**Homo sapiens RNA-binding protein Nova-1 (NOVA1)**

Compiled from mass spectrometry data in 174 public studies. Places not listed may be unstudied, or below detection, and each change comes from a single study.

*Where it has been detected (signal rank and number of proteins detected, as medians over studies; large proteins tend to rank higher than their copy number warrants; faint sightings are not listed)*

- mammary xenograft tumor (Homo sapiens with Mus musculus)	#130 of 8100 (1 study)
- midbrain organoids	#120 of 2500 (1 study)
- cortical neurons	#180 of 2200 (1 study)
- iPSC-derived dopaminergic neurons	#450 of 8800 (1 study)
- motor cortex	#340 of 3000 (1 study)
- neurons	#540 of 5800 (1 study)
- iPSC-derived neural cells	#820 of 8300 (1 study)
- cortical plate	#490 of 2600 (1 study)
- induced neurons	#830 of 6700 (4 studies, 820 to 1500)
- double-positive cells	#810 of 5800 (1 study)
- dentate gyrus	#870 of 4900 (1 study)
- LGG275 astrocytoma cells	#960 of 5300 (1 study)
- prefrontal cortex	#1300 of 8500 (1 study)
- cerebellar cortex	#570 of 1500 (1 study)
- iPSC-derived neuronal cells	#1300 of 7600 (1 study)
- iPSC-derived cortical neurons	#1200 of 5500 (2 studies, 990 to 1300)
- occipital cortex	#1000 of 3800 (1 study)
- neural progenitor cells	#1400 of 6500 (4 studies, 1100 to 1700)
- spinal cord	#500 of 820 (1 study)
- cerebellum	#1100 of 3700 (4 studies, 700 to 2100)
- iPSC-derived neurons	#1600 of 6900 (5 studies, 650 to 2900)
- MAST109 cells	#1800 of 8700 (1 study)
- GSC456 glioblastoma stem cells	#1600 of 7000 (1 study)
- TT cells	#1800 of 8100 (1 study)
- Mast97 cells	#1900 of 8700 (1 study)
- diffuse intrinsic pontine glioma cells	#1100 of 2600 (1 study)
- medulloblastoma tumor	#2000 of 8300 (1 study)
- embryoid bodies	#1900 of 7200 (1 study)
- brain organoids (Homo sapiens with Oropouche virus)	#1600 of 5200 (1 study)
- temporal lobe	#1400 of 3800 (1 study)
- frontal cortex	#1400 of 3700 (3 studies, 1200 to 1900)
- cortical organoids	#1600 of 4900 (4 studies, 1300 to 2600)
- patient-derived glioblastoma cells	#1500 of 4100 (1 study)
- medulloblastoma	#2000 of 7700 (2 studies, 1900 to 2200)
- ventricular zone	#1200 of 2600 (1 study)
- Purkinje cells	#1400 of 3400 (1 study)
- iPSC-derived midbrain dopaminergic neurons	#2000 of 6800 (2 studies, 930 to 3000)
- telencephalic organoids	#1800 of 5900 (1 study)
- cerebral organoids	#2000 of 6800 (5 studies, 1000 to 2800)
- hippocampal graft (Homo sapiens with Mus musculus)	#2200 of 7600 (1 study)
- brain	#1800 of 4900 (4 studies, 1500 to 2900)
- white matter	#2100 of 6900 (1 study)
- differentiated neural progenitor cells	#2000 of 5900 (1 study)
- frontal lobe	#1400 of 3000 (1 study)
- cancer cell lines	#2200 of 7300 (1 study)
- D283 Med cells	#2600 of 9600 (1 study)
- glioblastoma tumor	#1500 of 3100 (1 study)
- neural stem cells	#2400 of 8400 (2 studies, 1100 to 3800)
- KCNR cells	#2600 of 8700 (1 study)
- high-grade glioma	#1700 of 3500 (2 studies, 580 to 2800)
- parietal cortex	#1800 of 3700 (1 study)
- glioblastoma	#2100 of 5000 (4 studies, 640 to 4300)
- SH-SY5Y cells	#2700 of 8100 (6 studies, 2100 to 5200)
- CHLA-266 cells	#1600 of 2700 (1 study)
- dorsolateral prefrontal cortex	#1700 of 2800 (1 study)
- A2780 cells	#2700 of 7300 (3 studies, 2500 to 4800)
- pluripotent stem cell-derived neurons	#2000 of 4100 (1 study)
- sensorimotor cortex	#1800 of 3200 (1 study)
- entorhinal cortex	#2300 of 4800 (1 study)
- SU-DIPGXIII cells	#1700 of 2600 (1 study)
- pancreatic neuroendocrine neoplasm	#2800 of 7000 (1 study)
- cerebral cortex	#2500 of 5500 (4 studies, 2100 to 3000)
- medulla oblongata	#1900 of 2900 (1 study)
- iPSC-derived midbrain progenitor cells	#2900 of 6700 (1 study)
- hippocampus	#2400 of 4700 (2 studies, 1800 to 3100)
- BE(2)-C cells	#3200 of 7400 (1 study)
- 293T cells	#3300 of 7600 (1 study)
- Huh7 cells (Homo sapiens with Severe acute respiratory syndrome coronavirus 2)	#3300 of 7600 (1 study)
- breast tumor	#2600 of 4900 (1 study)
- premotor cortex	#2300 of 3700 (1 study)
- 293T cells (Homo sapiens with Severe acute respiratory syndrome coronavirus 2)	#3300 of 7600 (1 study)
- temporal cortex	#2700 of 4800 (2 studies, 1800 to 3500)
- pheochromocytoma cells	#2300 of 3600 (1 study)
- middle temporal gyrus	#2200 of 3200 (1 study)
- SK-N-BE(2) cells	#3300 of 6800 (2 studies, 2400 to 4100)
- A549-hACE2 cells (Homo sapiens with Severe acute respiratory syndrome coronavirus 2)	#3300 of 6700 (1 study)
- articular chondrocytes	#3400 of 7200 (1 study)
- A549-hACE2 cells	#3300 of 6700 (1 study)
- induced pluripotent stem cells	#3600 of 7900 (4 studies, 2900 to 4600)
- stem cell-derived islets	#2800 of 4700 (1 study)
- embryonic stem cells	#4000 of 9300 (2 studies, 2200 to 5700)
- perirhinal cortex	#2900 of 4900 (1 study)
- Huh7 cells	#3700 of 7200 (2 studies, 3100 to 4400)
- KYSE-270 cells	#4000 of 8300 (1 study)
- CA1 region of hippocampus	#3200 of 5300 (1 study)
- OVSAHO cells	#3300 of 5000 (1 study)
- iPSC-derived astrocytes	#4000 of 6900 (3 studies, 1200 to 4400)
- prostate cancer cells	#4900 of 9600 (1 study)
- iPSC-derived cardiomyocytes	#5200 of 11000 (1 study)
- BT-549 cells	#4300 of 7500 (1 study)
- HEK293 cells	#4700 of 8700 (3 studies, 2500 to 5100)
- Huh7 cells (Homo sapiens with MERS coronavirus)	#4300 of 6900 (1 study)
- HEK293T cells	#4800 of 8300 (8 studies, middle half 4000 to 5000)
- PC-3 cells	#4700 of 7600 (3 studies, 3100 to 5800)
- HAP1 cells	#4600 of 7200 (7 studies, 2100 to 5100)
- A549 cells	#4800 of 8000 (6 studies, 3300 to 5900)
- 2-cell embryo	#4200 of 6100 (1 study)
- NCI-H660 cells	#5300 of 9500 (1 study)
- U2OS cells	#5300 of 9300 (2 studies, 4400 to 6100)
- Ishikawa cells	#4600 of 6800 (1 study)
- valve interstitial cells	#5000 of 7600 (1 study)
- foreskin fibroblasts	#5000 of 7200 (1 study)
- synovial membrane	#4900 of 7000 (1 study)
- Merkel cell carcinoma xenograft tumor (Homo sapiens with Mus musculus)	#6000 of 11000 (1 study)
- LNCaP cells	#5900 of 8800 (1 study)
- iPSC-derived macrophages	#6200 of 9100 (1 study)

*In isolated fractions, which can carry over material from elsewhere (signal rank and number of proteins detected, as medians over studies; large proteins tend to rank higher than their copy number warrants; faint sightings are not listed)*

- frontal cortex, sarkosyl-insoluble fraction	#11 of 2100 (1 study)
- HEK293F cells, nucleus	#630 of 5100 (1 study)
- angular gyrus, sarkosyl-insoluble fraction	#1100 of 7500 (1 study)

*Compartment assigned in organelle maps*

- nucleus	NCI-H1975 cells, NCI-H727 cells, HEK293 cells
- nucleosol	HCC827 cells, MCF7 cells

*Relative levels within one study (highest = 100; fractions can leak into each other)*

- bone cancer cell lines 100, central nervous system cancer cell lines 78, ovary cancer cell lines 69, biliary tract cancer cell lines 57, down to stomach cancer cell lines 13
- MDA-MB-453 cells 100, BT-549 cells 93, SUM185PE cells 24, MDA-MB-231 cells 14, down to HCC1937 cells 13
- cortical neurons 100, neural progenitor cells 6, induced pluripotent stem cells 1
- embryoid bodies 100, induced pluripotent stem cells 55, foreskin fibroblasts 24
- induced pluripotent stem cells 100, HT-29 cells 13, RKO cells 12
- PF-382 cells 100, ALL-SIL cells 97, COG-LL-355h cells 89, MOLT-4 cells 80, down to NALM-6 cells 19
- TT cells 100, KYSE-270 cells 21, COR-L24 cells 3
- fractions of neural stem cells: nucleus 100, whole 53, cytosol 48

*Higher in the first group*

- human 22Rv1 prostate cancer cells vs human RWPE-1 benign prostate epithelial cells | 22Rv1 prostate cancer cells vs benign RWPE-1 cells, both in MEM | quantified only in 22Rv1 (n=3)
- primary human brain astrocytes cultured from healthy cortical tissue | SARS-CoV-2 infection vs mock | 1.4-fold (n=3)
- primary human brain astrocytes cultured from healthy cortical tissue | HIV-1 and SARS-CoV-2 co-infection vs mock | 1.8-fold (n=3)
- human cerebral organoids derived from stem cells | day 25 vs day 0 of differentiation | 1.5-fold (n=4)
- human cerebral organoids derived from stem cells | day 43 vs day 0 of differentiation | 1.6-fold (n=4)
- human cerebral organoids derived from stem cells | day 70 vs day 0 of differentiation | 2.3-fold (n=4)
- human cerebral organoids derived from stem cells | day 120 vs day 0 of differentiation | 1.9-fold (n=4)
- cortical neurons differentiated from human induced pluripotent stem cells vs neural progenitor cells differentiated from human induced pluripotent stem cells | neurons vs neural progenitor cells | 17-fold (n=6)
- human neural stem cells differentiated in culture for 14 days vs human neural stem cells in culture | 14 days of differentiation (PBS) vs undifferentiated | 4.3-fold (n=3)
- human neocortex-derived neuroepithelial stem cell cultures | 120 days of differentiation vs undifferentiated stem cells | 1.9-fold (n=2)
- embryoid bodies differentiated from human hi12 iPSCs vs human hi12 induced pluripotent stem cells | embryoid bodies vs iPSCs | 1.8-fold (n=3)
- embryoid bodies differentiated from human H9 embryonic stem cells vs human H9 embryonic stem cells | embryoid body differentiation vs undifferentiated stem cells | 1.4-fold (n=3)
- laser-microdissected epithelial cells from human fallopian tube lesions and high-grade serous carcinoma | invasive carcinoma vs FOXJ1-negative epithelium | 1.8-fold (n=6)
- human HEK293T cells | chronic heat stress 39 °C for 4 days vs 37 °C, Hsp90α knockout | 1.6-fold (n=3)
- proliferative early-passage human IMR90 lung fibroblasts | serum starvation (0.01% FBS, 1 day) vs complete medium | 2.8-fold (n=3)
- human hiPSC-derived Ngn2-induced neurons vs human hiPSCs | Ngn2-induced neurons (18 days) vs hiPSCs | 8-fold (n=2)
- H9 human embryonic stem cells differentiating into induced neurons by NGN2 induction | day 4 vs day 0 of neuronal differentiation | 2.2-fold (n=2)
- H9 human embryonic stem cells differentiating into induced neurons by NGN2 induction | day 6 vs day 0 of neuronal differentiation | 3.8-fold (n=2)
- H9 human embryonic stem cells differentiating into induced neurons by NGN2 induction | day 8 vs day 0 of neuronal differentiation | 4.9-fold (n=2)
- H9 human embryonic stem cells differentiating into induced neurons by NGN2 induction | day 10 vs day 0 of neuronal differentiation | 4.7-fold (n=2)
- H9 human embryonic stem cells differentiating into induced neurons by NGN2 induction | day 12 vs day 0 of neuronal differentiation | 3.8-fold (n=2)
- human iPSC-derived NGN2-induced glial-free excitatory neurons (igNeurons) differentiated from iPSCs | 9 days of differentiation vs undifferentiated iPSCs | quantified only in Day 9 (n=3)
- human iPSC-derived NGN2-induced glial-free excitatory neurons (igNeurons) differentiated from iPSCs | day 40 neurons vs undifferentiated iPSCs | quantified only in Day 40 (n=3)
- human iPSC-derived cells carrying doxycycline-inducible NGN2, cultured feeder-free | day 7 of neuronal induction vs undifferentiated iPSCs | 14-fold (n=3)
- human iPSC-derived cells carrying doxycycline-inducible NGN2, cultured feeder-free | day 14 of neuronal induction vs undifferentiated iPSCs | 12-fold (n=3)
- human KOLF2.1J iPSCs differentiated into neurons in culture | day 3 of neuronal differentiation vs undifferentiated iPSCs | 6-fold (n=5)
- human KOLF2.1J iPSCs differentiated into neurons in culture | day 7 of neuronal differentiation vs undifferentiated iPSCs | 12-fold (n=5)
- human KOLF2.1J iPSCs differentiated into neurons in culture | day 10 of neuronal differentiation vs undifferentiated iPSCs | 13-fold (n=5)
- human KOLF2.1J iPSCs differentiated into neurons in culture | day 14 of neuronal differentiation vs undifferentiated iPSCs | 13-fold (n=5); this study has 2 more such comparisons
- human LUHMES cells differentiated towards neurons in culture | day 15 of differentiation vs day 0, wild type | quantified only in WT day 15 (n=3)
- early-stage non-small cell lung cancer tumours | large cell neuroendocrine carcinoma vs adenocarcinoma | 2.1-fold (n=10)
- human MCF7 breast cancer cells | long-term estrogen-deprived (LTED) vs parental, both serum-starved and unstimulated | 1.8-fold (n=3)
- human MCF7 breast cancer cells | long-term estrogen-deprived (LTED) cells in their own estrogen-free medium vs parental cells in normal medium | quantified only in LTED (n=3)
- human MCF7 breast cancer cells | long-term estrogen deprivation vs parental regular medium | 2-fold (n=3)
- human iPSC-derived patterned motor neurons | differentiation time point 10 vs time point 1 | 8.6-fold (n=2)
- neural progenitor cells differentiated from human induced pluripotent stem cells vs human induced pluripotent stem cells | neural progenitor cells vs pluripotent stem cells | 13-fold (n=6)
- human PC3 prostate cancer cells vs human RWPE-1 benign prostate epithelial cells | PC3 prostate cancer cells vs benign RWPE-1 cells, both in MEM | quantified only in PC3 (n=3)
- human SH-SY5Y neuroblastoma cells | retinoic acid (7 days) vs vehicle | 1.7-fold (n=3)
- human SH-SY5Y neuroblastoma cells | differentiated vs undifferentiated, wild type | 2.2-fold (n=3)
- human SH-SY5Y neuroblastoma cells | retinoic acid in 10% FBS for 6 days vs undifferentiated | 2.2-fold (n=3)
- human SH-SY5Y neuroblastoma cells | retinoic acid then retinoic acid plus TPA in 3% FBS for 6 days vs undifferentiated | 3.1-fold (n=3)
- human U251 glioblastoma cells under continuous temozolomide treatment | temozolomide for 6 days vs untreated | 1.6-fold (n=5)
- human U251 glioblastoma cells under continuous temozolomide treatment | temozolomide for 13 days vs untreated | 1.7-fold (n=5)

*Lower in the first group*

- brain organoids derived from human induced pluripotent stem cells | prototypic OROV BeAn infection vs mock | 1.7-fold (n=3)
- surgically resected breast tissue from patients with triple-negative breast cancer | triple-negative breast tumor vs matched adjacent non-tumor tissue | 2-fold (n=9)
- embryoid bodies differentiated from human HS980 embryonic stem cells vs human HS980 embryonic stem cells | embryoid body differentiation vs undifferentiated stem cells | 1.5-fold (n=3)
- human induced pluripotent stem cells 201B7 vs human dermal fibroblasts HDF1388 in culture | iPSC 201B7 vs parental dermal fibroblasts | 1.9-fold (n=3)
- human induced pluripotent stem cells differentiated into keratinocytes in culture | day 17 of differentiation vs day 0 | 3.2-fold (n=5)
- human induced pluripotent stem cells differentiated into keratinocytes in culture | passage 0 vs day 17 of differentiation | quantified only in Day 17 (n=5)
- human iPSC-derived (KOLF2.1J) neurons differentiated for 21 days | H1N1 (MOI 5, 5 days) vs mock infection | 1.8-fold (n=3)
- human iPSC-derived (KOLF2.1J) neurons differentiated for 21 days | HSV-1 (MOI 0.1, 5 days) vs mock infection | 1.6-fold (n=3)
- human Ff-I01 iPSCs differentiated into hepatocyte-like cells in 2D culture | day 4 of differentiation vs day 0 iPSCs | 2.6-fold (n=2)
- human Ff-I01 iPSCs differentiated into hepatocyte-like cells in 2D culture | day 7 of differentiation vs day 0 iPSCs | 2.4-fold (n=3)
- human Ff-I01 iPSCs differentiated into hepatocyte-like cells in 2D culture | day 9 of differentiation vs day 0 iPSCs | 2.4-fold (n=3)
- human Ff-I01 iPSCs differentiated into hepatocyte-like cells in 2D culture | day 11 of differentiation vs day 0 iPSCs | 2.3-fold (n=3); this study has 3 more such comparisons
- hSYN1::dTomato-positive cells FACS-sorted from telencephalic organoids grown from human H9 dual reporter stem cells | day 120 vs day 40 in hSYN1::dTomato+ neurons | 2-fold (n=3)
- pancreatic cells differentiated in vitro from human embryonic stem cell line HUES8 | day 59 duct-like organoids vs day 13 pancreatic progenitors | 2.2-fold (n=3)
- human ReNcell neural stem cells differentiated into neurons | day 18 vs day 0 of neuronal induction, 3D culture | 1.6-fold (n=2)
- human naive pluripotent stem cells differentiated in 2D culture toward trophectoderm | 2% DMSO vs N2B27 medium without DMSO | 1.7-fold

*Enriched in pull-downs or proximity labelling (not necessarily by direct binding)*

- anti-HA pull-downs from human A549 cells expressing HA-tagged viral proteins | HA-SARS-CoV ORF3b pull-down vs control pull-down | quantified only in SARS ORF3b (n=4)
- anti-GFP pull-downs from human iPSC-derived neurons | wild-type FUS-eGFP pull-down vs untargeted control pull-down | 4.6-fold (n=3)
- anti-GFP pull-downs from human iPSC-derived neurons | P525L FUS-eGFP pull-down vs untargeted control pull-down | 3.1-fold (n=3)
- UV-crosslinked human neural progenitor cells (iPSC-derived) in probe pull-downs | circPDE4B probe pull-down vs scrambled probe pull-down | 2.3-fold (n=5)

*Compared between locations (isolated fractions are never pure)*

- microdissected layers of human developing neocortex | cortical plate vs ventricular zone | 3-fold higher (n=4, technical repeats)
- Homo sapiens | fibroblasts vs iPSCs | 2.3-fold lower (n=3)
- Homo sapiens | immortalized HCMEC/D3 cells vs primary HBMVEC | 22-fold lower (n=3)
- Homo sapiens HEK293F cells | nuclear fraction vs cytoplasmic fraction | 5.6-fold higher (n=4)
- Homo sapiens | HT-29 cells vs iPSCs | 7.6-fold lower (n=3)
- Homo sapiens iPSC-derived cortical neurons | neurites vs somata, wild-type ZNF804A | 2.4-fold lower (n=5)
- sorted cells of the IDH1-mutant astrocytoma-derived line LGG275 after growth factor withdrawal | CD44-negative GLAST-negative oligodendrocyte-like cells vs CD44-positive GLAST-positive astrocyte-like cells | 2-fold higher (n=3)
- human neural stem cells | nucleus vs whole cell input | 1.9-fold higher (n=4)
- human neural stem cells | nucleus vs cytosol | 2.1-fold higher (n=4)
- Homo sapiens | hSYN1::dTomato+ neurons vs SOX2::EGFP+ progenitors at day 40 | 2.5-fold higher (n=3)
- Homo sapiens | RKO cells vs iPSCs | 8.3-fold lower (n=3)

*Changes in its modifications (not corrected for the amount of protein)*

- S154 phosphorylation (P51513): human pluripotent stem cells differentiating into cerebral organoids | 1 day vs 0 min of differentiation | 1.3-fold higher (n=4)
- S154 phosphorylation (P51513): human pluripotent stem cells differentiating into cerebral organoids | 4 days vs 0 min of differentiation | 1.9-fold higher (n=4)
- S154 phosphorylation (P51513): human pluripotent stem cells differentiating into cerebral organoids | 8 days vs 0 min of differentiation | 2.1-fold higher (n=4)